== PA3271 histidine kinase, Pseudomonas aeruginosa [Q9HYX0] ==

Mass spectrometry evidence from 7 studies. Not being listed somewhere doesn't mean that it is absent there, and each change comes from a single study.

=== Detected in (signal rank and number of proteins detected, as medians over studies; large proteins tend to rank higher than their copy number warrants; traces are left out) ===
cultured cells: no. 1400 of 3100 (6 studies, 1100 to 2500)
cultured cells (Pseudomonas aeruginosa with Pseudomonas phage phiKZ): no. 1800 of 3300 (1 study)
cultured cells (Pseudomonas aeruginosa with Pseudomonas phage WCHPA-P1): no. 1900 of 3400 (1 study)

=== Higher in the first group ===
Pseudomonas aeruginosa clinical isolate LESB58 grown in cation-adjusted Mueller-Hinton broth | carbenicillin (4 h) vs untreated 4 h control | 2.5-fold (n=4)